# Equus caballus glutathione transferase (LOC100053468)

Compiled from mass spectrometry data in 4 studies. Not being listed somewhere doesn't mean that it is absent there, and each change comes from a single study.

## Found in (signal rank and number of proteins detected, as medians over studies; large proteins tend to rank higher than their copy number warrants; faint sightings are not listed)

  articular cartilage [#96 of 3000 (1 study)]
  superficial digital flexor tendon [#280 of 4600 (1 study)]
  deep digital flexor tendon [#270 of 3900 (1 study)]
  common digital extensor tendon [#310 of 3800 (1 study)]
  left atrium [#1200 of 2800 (2 studies, 920 to 1500)]
  right atrium [#1700 of 3000 (1 study)]